HEL12 (DEAD box ATP-dependent RNA helicase___(1 of 1) PTHR24031:SF330 - DEAD-BOX ATP-DEPENDENT RNA HELICASE 7) in Chlamydomonas reinhardtii [CHLRE_02g118300v5]

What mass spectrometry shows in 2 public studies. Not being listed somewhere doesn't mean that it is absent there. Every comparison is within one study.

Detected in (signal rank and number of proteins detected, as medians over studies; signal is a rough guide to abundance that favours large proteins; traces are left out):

• cultured cells: no. 1700 of 2800 (2 studies, 1500 to 1900)

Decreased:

• Chlamydomonas reinhardtii cells grown photoautotrophically in TP medium (strains CC-124, CC-125 and CC-4375 IFT46::YFP) | high light for 24 h vs normal light | quantified only in normal light (n=12)

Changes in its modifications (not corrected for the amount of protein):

• S79 phosphorylation (CHLRE_02g118300v5): Chlamydomonas reinhardtii cells grown photoautotrophically in TP medium (strains CC-124, CC-125 and CC-4375 IFT46::YFP) | high light for 24 h vs normal light | 3.4× lower (n=12)
• S82 phosphorylation (CHLRE_02g118300v5): Chlamydomonas reinhardtii cells grown photoautotrophically in TP medium (strains CC-124, CC-125 and CC-4375 IFT46::YFP) | high light for 24 h vs normal light | 4.2× lower (n=12)